PA14_11890 (Oxidoreductase) in Pseudomonas aeruginosa

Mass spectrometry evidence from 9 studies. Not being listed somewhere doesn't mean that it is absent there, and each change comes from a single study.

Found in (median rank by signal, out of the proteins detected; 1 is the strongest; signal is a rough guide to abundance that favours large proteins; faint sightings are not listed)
cultured cells	#670 of 2500 (8 studies, middle half 500 to 840)

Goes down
nutrient-replete growth vs 48 h nitrogen starvation [Pseudomonas aeruginosa UCBPP-PA14 cells in MOPS minimal medium]: 2.4× (n=4)
3 h vs 1 h of growth [Pseudomonas aeruginosa PA14 liquid cultures]: 2× (n=4)